Bacillus subtilis rpsU (Small ribosomal subunit protein bS21) [P21478]

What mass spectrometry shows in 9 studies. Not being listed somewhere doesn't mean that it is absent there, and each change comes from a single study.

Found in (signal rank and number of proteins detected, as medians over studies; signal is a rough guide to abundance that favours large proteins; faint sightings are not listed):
- cultured cells: #82 of 1700 (7 studies, 24 to 580)
- spores: #990 of 1500 (2 studies, 930 to 1000)

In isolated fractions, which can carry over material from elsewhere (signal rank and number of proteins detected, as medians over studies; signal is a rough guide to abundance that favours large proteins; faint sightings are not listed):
- cultured cells, soluble fraction: #490 of 1700 (1 study)

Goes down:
- transition phase vs late exponential phase, wild type, in Bacillus subtilis 168 cells grown in LB: 2.7× (n=4)
- transition phase vs late exponential phase, (p)ppGpp0 ymcA double mutant, in Bacillus subtilis 168 cells grown in LB: 1.5× (n=4)
- ymcA deletion vs wild type, late exponential phase, in Bacillus subtilis 168 cells grown in LB: 2× (n=4)